**Leukocyte elastase inhibitor A (Serpinb1a) in Mus musculus [Q9D154] (entries 1 to 220 of 441)**

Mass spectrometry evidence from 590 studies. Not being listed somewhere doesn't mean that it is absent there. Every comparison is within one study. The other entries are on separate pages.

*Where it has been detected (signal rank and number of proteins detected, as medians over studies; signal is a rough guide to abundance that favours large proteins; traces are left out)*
peritoneal mast cells — #8 of 4700 (1 study)
mast cells — #17 of 6600 (1 study)
blood myeloid cells — #47 of 6000 (1 study)
astrocytes — #60 of 6200 (1 study)
bone marrow neutrophils — #47 of 3700 (4 studies, 17 to 96)
spleen B cells — #60 of 5900 (2 studies, 52 to 67)
peritoneal macrophages — #71 of 6800 (1 study)
monocytic MDSCs — #44 of 1900 (1 study)
B cells — #82 of 6000 (3 studies, 32 to 770)
Hoxb8-derived neutrophils — #67 of 3900 (1 study)
bone marrow myeloid cells — #19 of 300 (1 study)
lineage-negative bone marrow cells — #74 of 4000 (1 study)
splenic marginal zone B cells — #86 of 4900 (1 study)
marginal zone B cells — #86 of 4900 (1 study)
lung neutrophils — #82 of 4000 (2 studies, 18 to 150)
distal colon — #110 of 6000 (1 study)
alveolar macrophages — #94 of 4000 (1 study)
spleen — #120 of 6100 (13 studies, middle half 120 to 350)
small intestine epithelium — #100 of 4200 (2 studies, 67 to 140)
forearm bone — #130 of 6400 (1 study)
hematopoietic progenitor cells — #130 of 6600 (1 study)
pelvis — #130 of 6100 (1 study)
colonic mucus — #65 of 1500 (1 study)
intestine — #130 of 6000 (4 studies, 64 to 210)
activated B cells — #150 of 7800 (2 studies, 57 to 240)
peritoneal exudate cells — #130 of 4700 (1 study)
small intestine — #140 of 5200 (3 studies, 30 to 310)
jejunum — #130 of 4500 (4 studies, 21 to 180)
proximal colon — #160 of 5900 (1 study)
pancreas — #86 of 1800 (6 studies, 51 to 170)
bone marrow inflammatory monocytes — #170 of 6700 (1 study)
ileum — #84 of 1600 (3 studies, 68 to 400)
leukemia stem cells — #170 of 6100 (2 studies, 23 to 310)
forebrain — #200 of 7600 (1 study)
AML cells — #170 of 5600 (1 study)
blood basophils — #140 of 3700 (1 study)
large intestine — #200 of 7300 (1 study)
calvaria — #160 of 4600 (1 study)
midbrain — #170 of 5100 (1 study)
ileum (Mus musculus with Schistosoma mansoni) — #81 of 1100 (1 study)
saliva — #150 of 2700 (1 study)
colon tuft cells — #87 of 830 (1 study)
synovial fluid — #130 of 2000 (1 study)
cecum — #200 of 4200 (1 study)
colon — #190 of 3300 (12 studies, middle half 140 to 250)
bone marrow — #220 of 4400 (4 studies, 87 to 690)
ear dermis — #160 of 2000 (1 study)
hematopoietic stem cells — #140 of 1500 (3 studies, 140 to 420)
γδT17 cells — #310 of 6100 (1 study)
back skin dermis — #170 of 1900 (1 study)
calvarial osteoblasts — #280 of 4800 (1 study)
feces (microbial community with Mus musculus) — #110 of 680 (3 studies, 63 to 150)
skin fibroblasts — #300 of 5400 (1 study)
bone marrow monocytes — #260 of 4100 (1 study)
glomeruli — #420 of 9700 (1 study)
blood progenitor cells — #400 of 8300 (1 study)
colon epithelial cells — #340 of 5800 (4 studies, 130 to 570)
colon (Mus musculus with Citrobacter rodentium) — #310 of 4700 (1 study)
preMegE bone marrow progenitors — #290 of 4200 (1 study)
mesangial cells — #270 of 3500 (1 study)
Paneth cells (Mus musculus with Salmonella enterica) — #320 of 4600 (1 study)
bronchoalveolar lavage fluid — #210 of 1900 (2 studies, 150 to 260)
Paneth cells — #320 of 4600 (1 study)
intestinal epithelial cells — #410 of 7300 (1 study)
spinal cord macrophages — #440 of 8400 (1 study)
femur — #310 of 3700 (2 studies, 96 to 520)
colon enterocytes — #200 of 1500 (1 study)
kidney abscess (Mus musculus with Staphylococcus aureus) — #240 of 2100 (1 study)
diaphragm — #410 of 6100 (1 study)
kidney glomerulus — #500 of 8800 (1 study)
preosteoclasts — #420 of 5600 (1 study)
intestinal organoids — #390 of 4600 (3 studies, 230 to 530)
spinal cord — #340 of 3300 (5 studies, 260 to 430)
colon epithelium (Mus musculus with Citrobacter rodentium) — #470 of 6300 (1 study)
back skin — #360 of 3600 (1 study)
forepaw — #370 of 3500 (1 study)
tear fluid — #230 of 1300 (2 studies, 140 to 320)
paw skin — #540 of 6900 (2 studies, 470 to 600)
splenic red pulp macrophages — #520 of 6400 (1 study)
TtT/GF cells — #290 of 2000 (1 study)
C2C12 myotubes — #410 of 3800 (3 studies, 410 to 430)
colon absorptive progenitor cells — #280 of 1600 (1 study)
bone marrow pro/pre-B cells — #450 of 4200 (1 study)
Hepa 1-6 cells — #620 of 7800 (1 study)
muscle stem cells — #590 of 6900 (1 study)
intestinal villus — #230 of 1000 (1 study)
thymus — #650 of 7800 (3 studies, 560 to 1700)
ventral tegmental area — #420 of 3200 (1 study)
cecal contents (microbial community with Mus musculus) — #320 of 1800 (1 study)
myeloid-derived suppressor cells — #140 of 340 (1 study)
sciatic nerve — #560 of 5500 (6 studies, 270 to 760)
feces — #240 of 990 (1 study)
ovary — #630 of 6900 (2 studies, 430 to 830)
colon secretory progenitor cells — #260 of 1100 (1 study)
colon crypt stem cells — #330 of 1600 (1 study)
intestinal crypts — #510 of 3800 (2 studies, 340 to 680)
C2C12 cells — #650 of 6100 (2 studies, 480 to 820)
Hoxb8 progenitor cells — #590 of 4800 (1 study)
pancreatic epithelial cells — #640 of 5400 (1 study)
Ba/F3 cells — #670 of 5700 (1 study)
Hoxb8-FL cells — #470 of 2600 (1 study)
intestinal juice — #190 of 360 (1 study)
peripheral nerve — #540 of 2900 (1 study)
cortical thymic epithelial cells — #550 of 2900 (1 study)
pancreatic cancer organoids — #750 of 5100 (1 study)
dorsal root ganglion — #930 of 7900 (3 studies, 860 to 2700)
stomach — #920 of 7700 (3 studies, 360 to 970)
C2C12 myoblasts — #440 of 1700 (1 study)
subcutaneous white adipose tissue — #850 of 6100 (3 studies, 850 to 1400)
corpus callosum — #790 of 5100 (2 studies, 600 to 980)
submandibular gland — #710 of 3900 (1 study)
sublingual gland — #720 of 3900 (1 study)
BV-2 cells — #910 of 6200 (3 studies, 400 to 2900)
thalamus — #840 of 5200 (2 studies, 780 to 890)
T cells — #920 of 6100 (3 studies, 860 to 3400)
liver-recruited macrophages — #820 of 4600 (1 study)
glomerulus — #790 of 4200 (5 studies, 600 to 1100)
pre-B cells — #690 of 3000 (2 studies, 37 to 1300)
abscess interface (Mus musculus with Staphylococcus aureus) — #600 of 2200 (1 study)
lung — #920 of 5000 (21 studies, middle half 630 to 1100)
skin — #670 of 2600 (4 studies, 610 to 1300)
tendon — #790 of 3600 (1 study)
lymph node fibroblastic reticular cells — #700 of 2800 (1 study)
hepatocellular carcinoma tumor — #450 of 1100 (1 study)
gastric epithelial cells — #940 of 4400 (1 study)
bone marrow-derived dendritic cells — #810 of 3200 (1 study)
muscle — #880 of 3500 (1 study)
soleus muscle — #980 of 4200 (7 studies, 830 to 1800)
striatum — #1100 of 4900 (8 studies, middle half 740 to 1200)
preCFU-E bone marrow progenitors — #1000 of 4400 (1 study)
urine — #380 of 610 (3 studies, 170 to 530)
blood plasma — #480 of 960 (5 studies, 350 to 750)
flexor digitorum brevis muscle — #640 of 1700 (1 study)
mammary xenograft tumor (Homo sapiens with Mus musculus) — #1500 of 8100 (1 study)
CD4+ T cells — #1400 of 7100 (5 studies, 1300 to 5200)
brain — #1200 of 5400 (35 studies, middle half 860 to 1600)
lung tumor — #1200 of 5500 (1 study)
ascites — #640 of 1500 (2 studies, 580 to 700)
gonadal adipose tissue — #1300 of 6400 (1 study)
nucleus accumbens — #1300 of 5400 (1 study)
epididymal white adipose tissue — #1200 of 4800 (5 studies, 790 to 1500)
blood serum — #510 of 840 (3 studies, 280 to 650)
hypothalamus — #1100 of 3900 (9 studies, middle half 860 to 1100)
prostate — #1000 of 3100 (2 studies, 650 to 1300)
natural killer cells — #1200 of 4600 (2 studies, 720 to 1700)
lung endothelial cells — #550 of 900 (1 study)
trachea — #660 of 1300 (1 study)
cortical astrocytes — #1500 of 6500 (1 study)
NIH-3T3 cells — #1400 of 5800 (2 studies, 890 to 2000)
right atrium — #1400 of 5500 (2 studies, 1100 to 1700)
frontal cortex — #1300 of 4200 (1 study)
kidney — #1400 of 5200 (23 studies, middle half 1200 to 1900)
cerebrospinal fluid — #860 of 1900 (4 studies, 730 to 980)
CLU177 cells — #1300 of 4100 (1 study)
skeletal muscle — #1100 of 3200 (16 studies, middle half 800 to 1300)
Hoxb8-derived macrophages — #1400 of 5100 (2 studies, 780 to 2100)
gastrocnemius muscle — #1200 of 3400 (5 studies, 650 to 2000)
cerebellum — #1200 of 3600 (9 studies, middle half 720 to 2600)
muscle-tendon junction — #1200 of 3400 (1 study)
brain endothelial cells — #1400 of 4300 (5 studies, 1100 to 1900)
left atrium — #1500 of 5300 (2 studies, 1200 to 1800)
thoracic aorta — #1900 of 7900 (1 study)
granulosa cells — #1200 of 3200 (1 study)
ventral mesencephalon — #840 of 1500 (1 study)
rectus femoris muscle — #1200 of 2700 (1 study)
kidney (Mus musculus with Mouse kidney parvovirus) — #1000 of 2100 (1 study)
aorta — #1500 of 4400 (3 studies, 1200 to 1900)
activated splenocytes — #1600 of 5000 (1 study)
hippocampus — #1500 of 4300 (34 studies, middle half 1100 to 1800)
cortex — #1500 of 4200 (3 studies, 980 to 1600)
oocytes — #1100 of 2000 (2 studies, 790 to 1300)
visceral adipose tissue — #1900 of 6300 (2 studies, 1800 to 2000)
adipose tissue — #1900 of 6500 (1 study)
kidney tubules — #1900 of 6100 (2 studies, 1700 to 2100)
quadriceps muscle — #1300 of 3100 (3 studies, 1300 to 2000)
liver — #1800 of 5300 (64 studies, middle half 1200 to 2700)
testis — #1800 of 5500 (8 studies, middle half 1600 to 2200)
subcutaneous adipose tissue — #1900 of 6200 (2 studies, 1300 to 2600)
Purkinje cells — #1300 of 2600 (1 study)
neuroblastoma tumor — #2200 of 8200 (2 studies, 2000 to 2400)
GT1-7 cells — #1700 of 4200 (1 study)
cerebral cortex — #1800 of 5000 (11 studies, middle half 1000 to 2200)
heart — #1800 of 4700 (18 studies, middle half 1400 to 2300)
medial forebrain bundle — #1000 of 1500 (1 study)
kidney cortex — #1100 of 1800 (1 study)
tibialis anterior muscle — #1200 of 2000 (3 studies, 740 to 1300)
Y1 cells — #1500 of 3400 (1 study)
dorsal root ganglion macrophages — #1100 of 1900 (1 study)
caudate putamen — #1000 of 1500 (1 study)
pancreatic islets — #2200 of 5900 (5 studies, 580 to 4600)
spermatogonia — #2400 of 7300 (1 study)
lung fibroblasts — #2400 of 7100 (1 study)
CD8+ T cells — #2300 of 6700 (10 studies, middle half 1800 to 3400)
heart left ventricle — #2000 of 5000 (3 studies, 1000 to 2100)
hepatoma cells — #2700 of 8600 (1 study)
prefrontal cortex — #2200 of 5600 (4 studies, 1900 to 2600)
bone marrow-derived macrophages — #2400 of 6200 (7 studies, 250 to 4100)
nucleus pulposus — #2000 of 4300 (1 study)
circle of Willis — #2000 of 4000 (1 study)
triceps brachii muscle — #1400 of 2000 (1 study)
primary myoblasts — #2400 of 6000 (1 study)
embryonic fibroblasts — #2500 of 6600 (12 studies, middle half 1900 to 3900)
3T3-L1 adipocytes — #1700 of 3000 (1 study)
E0771 cells — #2500 of 6000 (1 study)
fetal liver HSPCs — #2000 of 3800 (1 study)
embryonic stem cells — #2300 of 5000 (7 studies, 570 to 4500)
extensor digitorum longus muscle — #1900 of 3400 (2 studies, 1100 to 2800)
heart infarct border zone — #1800 of 2900 (1 study)
gonadal white adipocytes — #2900 of 7600 (1 study)
CGR8 cells — #2600 of 6000 (1 study)
macrophages — #2500 of 5500 (2 studies, 1900 to 3100)
tenocytes — #2700 of 6200 (1 study)
right ventricle — #2400 of 4900 (3 studies, 1500 to 3100)
hepatocytes — #2500 of 5400 (2 studies, 1200 to 3900)
cytotoxic T cells — #2800 of 6800 (3 studies, 2200 to 3500)
microglia — #2900 of 7000 (5 studies, 810 to 3400)
pluripotent stem cells — #2900 of 7000 (1 study)
pericytes — #2500 of 5000 (1 study)
left ventricle — #2500 of 4900 (3 studies, 1500 to 3100)
olfactory bulb — #1900 of 2800 (1 study)